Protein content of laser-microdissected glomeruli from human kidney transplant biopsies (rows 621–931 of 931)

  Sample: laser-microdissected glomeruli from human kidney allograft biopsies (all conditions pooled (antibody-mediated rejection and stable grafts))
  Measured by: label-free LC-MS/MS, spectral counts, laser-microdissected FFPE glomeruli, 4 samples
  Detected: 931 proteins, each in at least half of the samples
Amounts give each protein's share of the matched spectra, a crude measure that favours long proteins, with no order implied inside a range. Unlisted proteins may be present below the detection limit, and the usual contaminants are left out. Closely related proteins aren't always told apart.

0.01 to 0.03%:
gene name	protein
A1BG	Alpha-1B-glycoprotein
ACADM	Medium-chain specific acyl-CoA dehydrogenase, mitochondrial
ACP1	Low molecular weight phosphotyrosine protein phosphatase
ACSM2A	Acyl-coenzyme A synthetase ACSM2A, mitochondrial
ACTN3	Alpha-actinin-3
ADH1B	All-trans-retinol dehydrogenase [NAD(+)] ADH1B
AIFM1	Apoptosis-inducing factor 1, mitochondrial
AKAP12	A-kinase anchor protein 12
AKR1B1	Aldo-keto reductase family 1 member B1
AKR1C1	Aldo-keto reductase family 1 member C1
ALDOC	Fructose-bisphosphate aldolase C
ANP32B	Acidic leucine-rich nuclear phosphoprotein 32 family member B
AP2B1	AP-2 complex subunit beta
AP2M1	AP-2 complex subunit mu
APEH	Acylamino-acid-releasing enzyme
APMAP	Adipocyte plasma membrane-associated protein
APOB	Apolipoprotein B-100
APOD	Apolipoprotein D
ARF4	ADP-ribosylation factor 4
ARL3	ADP-ribosylation factor-like protein 3
ARL8B	ADP-ribosylation factor-like protein 8B
ARPC1A	Actin-related protein 2/3 complex subunit 1A
ARPC1B	Actin-related protein 2/3 complex subunit 1B
ASPA	Aspartoacylase
ATP5F1D	ATP synthase F(1) complex subunit delta, mitochondrial
ATP5PB	ATP synthase peripheral stalk subunit b, mitochondrial
ATP5PD	ATP synthase peripheral stalk subunit d, mitochondrial
ATP6V1E1	V-type proton ATPase subunit E 1
BCAP31	B-cell receptor-associated protein 31
BPNT1	3'(2'),5'-bisphosphate nucleotidase 1
BST2	Bone marrow stromal antigen 2
C1QBP	Complement component 1 Q subcomponent-binding protein, mitochondrial
C5	Complement C5
CALB1	Calbindin
CAPG	Macrophage-capping protein
CARHSP1	Calcium-regulated heat-stable protein 1
CAST	Calpastatin
CD2AP	CD2-associated protein
CDH13	Cadherin-13
CDH5	Cadherin-5
CFB	Complement factor B
CHCHD3	MICOS complex subunit MIC19
CHMP4B	Charged multivesicular body protein 4b
CIRBP	Cold-inducible RNA-binding protein
CLTB	Clathrin light chain B
CMPK1	UMP-CMP kinase
CNN2	Calponin-2
CORO2B	Coronin-2B
CRK	Adapter molecule crk
CRYL1	Lambda-crystallin homolog
CSRP2	Cysteine and glycine-rich protein 2
CYB5R1	NADH-cytochrome b5 reductase 1
CYC1	Cytochrome c1, heme protein, mitochondrial
DDC	Aromatic-L-amino-acid decarboxylase
DDT	D-dopachrome decarboxylase
DDX1	ATP-dependent RNA helicase DDX1
DEFA3	Neutrophil defensin 3
DHX9	ATP-dependent RNA helicase A
DNM2	Dynamin-2
DNPEP	Aspartyl aminopeptidase
DNPH1	5-hydroxymethyl-dUMP N-hydrolase
DPP4	Dipeptidyl peptidase 4
DSTN	Destrin
DYNC1H1	Cytoplasmic dynein 1 heavy chain 1
DYSF	Dysferlin
ECI1	Enoyl-CoA delta isomerase 1, mitochondrial
EHD1	EH domain-containing protein 1
EIF4B	Eukaryotic translation initiation factor 4B
ELAVL1	ELAV-like protein 1
EMD	Emerin
EPHX1	Epoxide hydrolase 1
EPHX2	Bifunctional epoxide hydrolase 2
ERH	Enhancer of rudimentary homolog
ERP29	Endoplasmic reticulum resident protein 29
ERP44	Endoplasmic reticulum resident protein 44
ETHE1	Persulfide dioxygenase ETHE1, mitochondrial
EVPL	Envoplakin
F11R	Junctional adhesion molecule A
FABP3	Fatty acid-binding protein, heart
FABP4	Fatty acid-binding protein, adipocyte
FBLIM1	Filamin-binding LIM protein 1
FCGRT	IgG receptor FcRn large subunit p51
FERMT2	Fermitin family homolog 2
FHL3	Four and a half LIM domains protein 3
FIS1	Mitochondrial fission 1 protein
FKBP1A	Peptidyl-prolyl cis-trans isomerase FKBP1A
FNTA	Protein farnesyltransferase/geranylgeranyltransferase type-1 subunit alpha
G6PD	Glucose-6-phosphate 1-dehydrogenase
GALM	Galactose mutarotase
GGH	Gamma-glutamyl hydrolase
GIMAP4	GTPase IMAP family member 4
GMFB	Glia maturation factor beta
GNB2	Guanine nucleotide-binding protein G(I)/G(S)/G(T) subunit beta-2
GPD1L	Glycerol-3-phosphate dehydrogenase 1-like protein
GSR	Glutathione reductase, mitochondrial
H1-5	Histone H1.5
HAGH	Hydroxyacylglutathione hydrolase, mitochondrial
HAL	Histidine ammonia-lyase
HARS1	Histidine--tRNA ligase, cytoplasmic
HDGF	Hepatoma-derived growth factor
HDHD2	Haloacid dehalogenase-like hydrolase domain-containing protein 2
HEBP1	Heme-binding protein 1
HINT1	Adenosine 5'-monophosphoramidase HINT1
HLA-C	HLA class I histocompatibility antigen, C alpha chain
HLA-DPA1	HLA class II histocompatibility antigen, DP alpha 1 chain
HNRNPAB	Heterogeneous nuclear ribonucleoprotein A/B
HNRNPH3	Heterogeneous nuclear ribonucleoprotein H3
HPRT1	Hypoxanthine-guanine phosphoribosyltransferase
IDH3A	Isocitrate dehydrogenase [NAD] subunit alpha, mitochondrial
IGHV4-34	Immunoglobulin heavy variable 4-34
IGKV3D-20	Immunoglobulin kappa variable 3D-20
IGLC2	Immunoglobulin lambda constant 2
IST1	IST1 homolog
KANK3	KN motif and ankyrin repeat domain-containing protein 3
KARS1	Lysine--tRNA ligase
LAMB1	Laminin subunit beta-1
LAMP2	Lysosome-associated membrane glycoprotein 2
LIMS2	LIM and senescent cell antigen-like-containing domain protein 2
LIN7C	Protein lin-7 homolog C
LMO7	LIM domain only protein 7
LPA	Apolipoprotein(a)
LRRC47	Leucine-rich repeat-containing protein 47
MAGI2	Membrane-associated guanylate kinase, WW and PDZ domain-containing protein 2
MAP1B	Microtubule-associated protein 1B
MAPT	Microtubule-associated protein tau
MATN2	Matrilin-2
MPST	3-mercaptopyruvate sulfurtransferase
MTHFD1	C-1-tetrahydrofolate synthase, cytoplasmic
MYH10	Myosin-10
MYO1D	Unconventional myosin-Id
MYOF	Myoferlin
NACA	Nascent polypeptide-associated complex subunit alpha
NAXE	NAD(P)H-hydrate epimerase
NCKAP1	Nck-associated protein 1
NDUFA13	NADH dehydrogenase [ubiquinone] 1 alpha subcomplex subunit 13
NDUFV2	NADH dehydrogenase [ubiquinone] flavoprotein 2, mitochondrial
NECTIN2	Nectin-2
NIBAN2	Protein Niban 2
NIT1	Deaminated glutathione amidase
NME3	Nucleoside diphosphate kinase 3
NPC2	NPC intracellular cholesterol transporter 2
NRIP2	Nuclear receptor-interacting protein 2
NUDT5	ADP-sugar pyrophosphatase
OGN	Mimecan
ORM2	Alpha-1-acid glycoprotein 2
OTUB1	Ubiquitin thioesterase OTUB1
OXSR1	Serine/threonine-protein kinase OSR1
PALS1	Protein PALS1
PAPLN	Papilin
PAWR	PRKC apoptosis WT1 regulator protein
PCK1	Phosphoenolpyruvate carboxykinase, cytosolic [GTP]
PCYOX1	Prenylcysteine oxidase 1
PDHA1	Pyruvate dehydrogenase E1 component subunit alpha, somatic form, mitochondrial
PDLIM7	PDZ and LIM domain protein 7
PDXK	Pyridoxal kinase
PECAM1	Platelet endothelial cell adhesion molecule
PFN2	Profilin-2
PGRMC2	Membrane-associated progesterone receptor component 2
POSTN	Periostin
POTEI	POTE ankyrin domain family member I
PPL	Periplakin
PPM1F	Protein phosphatase 1F
PPP1CA	Serine/threonine-protein phosphatase PP1-alpha catalytic subunit
PPP2CA	Serine/threonine-protein phosphatase 2A catalytic subunit alpha isoform
PRCP	Lysosomal Pro-X carboxypeptidase
PRKAR2B	cAMP-dependent protein kinase type II-beta regulatory subunit
PRPS1	Ribose-phosphate pyrophosphokinase 1
PSAP	Prosaposin
PSMB2	Proteasome subunit beta type-2
PSMB4	Proteasome subunit beta type-4
PSMB5	Proteasome subunit beta type-5
PSMB8	Proteasome subunit beta type-8
PSMC1	26S proteasome regulatory subunit 4
PSMC4	26S proteasome regulatory subunit 6B
PSMC5	26S proteasome regulatory subunit 8
PSMD2	26S proteasome non-ATPase regulatory subunit 2
PSMD5	26S proteasome non-ATPase regulatory subunit 5
PSMD8	26S proteasome non-ATPase regulatory subunit 8
PTGES3	Prostaglandin E synthase 3
PTPRO	Receptor-type tyrosine-protein phosphatase O
PYGB	Glycogen phosphorylase, brain form
RAB11FIP1	Rab11 family-interacting protein 1
RAB1B	Ras-related protein Rab-1B
RAB21	Ras-related protein Rab-21
RAB6A	Ras-related protein Rab-6A
RALA	Ras-related protein Ral-A
RANBP1	Ran-specific GTPase-activating protein
RBP4	Retinol-binding protein 4
RIDA	2-iminobutanoate/2-iminopropanoate deaminase
RPL10A	Large ribosomal subunit protein uL1
RPL13	Large ribosomal subunit protein eL13
RPL17	Large ribosomal subunit protein uL22
RPL22	Large ribosomal subunit protein eL22
RPL23A	Large ribosomal subunit protein uL23
RPL28	Large ribosomal subunit protein eL28
RPL31	Large ribosomal subunit protein eL31
RPL34	Large ribosomal subunit protein eL34
RPL36	Large ribosomal subunit protein eL36
RPL37A	Large ribosomal subunit protein eL43
RPL5	Large ribosomal subunit protein uL18
RPN1	Dolichyl-diphosphooligosaccharide--protein glycosyltransferase subunit 1
RPS14	Small ribosomal subunit protein uS11
RPS17	Small ribosomal subunit protein eS17
RPS23	Small ribosomal subunit protein uS12
RPS25	Small ribosomal subunit protein eS25
RPS6	Small ribosomal subunit protein eS6
S100A11	Protein S100-A11
S100A14	Protein S100-A14
SAR1A	Small COPII coat GTPase SAR1A
SBDS	Ribosome maturation protein SBDS
SDC4	Syndecan-4
SEC22B	Vesicle-trafficking protein SEC22b
SH3BGRL2	SH3 domain-binding glutamic acid-rich-like protein 2
SH3GLB1	Endophilin-B1
SHMT1	Serine hydroxymethyltransferase, cytosolic
SLC25A24	Mitochondrial adenyl nucleotide antiporter SLC25A24
SLC44A2	Choline transporter-like protein 2
SNRPA	U1 small nuclear ribonucleoprotein A
SNRPB	Small nuclear ribonucleoprotein-associated proteins B and B'
SNX1	Sorting nexin-1
SNX12	Sorting nexin-12
SORBS2	Sorbin and SH3 domain-containing protein 2
SPTA1	Spectrin alpha chain, erythrocytic 1
SRSF1	Serine/arginine-rich splicing factor 1
SUCLG1	Succinate--CoA ligase [ADP/GDP-forming] subunit alpha, mitochondrial
SUN2	SUN domain-containing protein 2
TBCB	Tubulin-folding cofactor B
THBS1	Thrombospondin-1
THY1	Thy-1 membrane glycoprotein
TMPO	Lamina-associated polypeptide 2, isoforms beta/gamma
TNPO1	Transportin-1
TRAPPC3	Trafficking protein particle complex subunit 3
TRIM28	Transcription intermediary factor 1-beta
TRIM29	Tripartite motif-containing protein 29
TTN	Titin
TUBA4A	Tubulin alpha-4A chain
TUBB6	Tubulin beta-6 chain
TXNDC17	Thioredoxin domain-containing protein 17
TXNDC5	Thioredoxin domain-containing protein 5
TXNRD1	Thioredoxin reductase 1, cytoplasmic
UBA2	SUMO-activating enzyme subunit 2
UBE2V1	Ubiquitin-conjugating enzyme E2 variant 1
UCHL1	Ubiquitin carboxyl-terminal hydrolase isozyme L1
VAPA	Vesicle-associated membrane protein-associated protein A
VARS1	Valine--tRNA ligase
VASP	Vasodilator-stimulated phosphoprotein
VPS4B	Vacuolar protein sorting-associated protein 4B
XRCC5	X-ray repair cross-complementing protein 5
ZG16B	Pancreatic adenocarcinoma up-regulated factor

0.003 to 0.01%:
gene	protein name
AFM	Afamin
AP2A1	AP-2 complex subunit alpha-1
APEX1	DNA repair nuclease/redox regulator APEX1
C8G	Complement component C8 gamma chain
CAVIN1	Caveolae-associated protein 1
CLEC3B	Tetranectin
COL12A1	Collagen alpha-1(XII) chain
COL4A6	Collagen alpha-6(IV) chain
CORO1C	Coronin-1C
COX5A	Cytochrome c oxidase subunit 5A, mitochondrial
CPPED1	Serine/threonine-protein phosphatase CPPED1
DBN1	Drebrin
DSG4	Desmoglein-4
ELOB	Elongin-B
EPRS1	Bifunctional glutamate/proline--tRNA ligase
FHL1	Four and a half LIM domains protein 1
FUBP1	Far upstream element-binding protein 1
GBP1	Guanylate-binding protein 1
GGT5	Glutathione hydrolase 5 proenzyme
GPHN	Gephyrin
HEBP2	Heme-binding protein 2
HEXB	Beta-hexosaminidase subunit beta
HNMT	Histamine N-methyltransferase
HNRNPH2	Heterogeneous nuclear ribonucleoprotein H2
HNRNPUL2	Heterogeneous nuclear ribonucleoprotein U-like protein 2
HYOU1	Hypoxia up-regulated protein 1
IGKV2D-24	Probable non-functional immunoglobulin kappa variable 2D-24
INF2	Inverted formin-2
KBTBD11	Kelch repeat and BTB domain-containing protein 11
LANCL1	Glutathione S-transferase LANCL1
LRG1	Leucine-rich alpha-2-glycoprotein
LRRC15	Leucine-rich repeat-containing protein 15
LTF	Lactotransferrin
MAP6	Microtubule-associated protein 6
MFGE8	Lactadherin
MPO	Myeloperoxidase
NAGK	N-acetyl-D-glucosamine kinase
NAPRT	Nicotinate phosphoribosyltransferase
PCBD1	Pterin-4-alpha-carbinolamine dehydratase
PKLR	Pyruvate kinase PKLR
PLCD1	1-phosphatidylinositol 4,5-bisphosphate phosphodiesterase delta-1
PLCG2	1-phosphatidylinositol 4,5-bisphosphate phosphodiesterase gamma-2
PPP1R7	Protein phosphatase 1 regulatory subunit 7
PRKACA	cAMP-dependent protein kinase catalytic subunit alpha
PSMD11	26S proteasome non-ATPase regulatory subunit 11
RAB18	Ras-related protein Rab-18
RCN1	Reticulocalbin-1
RPL15	Large ribosomal subunit protein eL15
RPL30	Large ribosomal subunit protein eL30
RPL38	Large ribosomal subunit protein eL38
S100A4	Protein S100-A4
SCRN1	Secernin-1
SDHB	Succinate dehydrogenase [ubiquinone] iron-sulfur subunit, mitochondrial
SEC31A	Protein transport protein Sec31A
SERBP1	SERPINE1 mRNA-binding protein 1
SH3BGRL	Adapter SH3BGRL
STAT1	Signal transducer and activator of transcription 1-alpha/beta
TMED9	Transmembrane emp24 domain-containing protein 9
TMSB4X	Thymosin beta-4
TOLLIP	Toll-interacting protein
TST	Thiosulfate sulfurtransferase
UGDH	UDP-glucose 6-dehydrogenase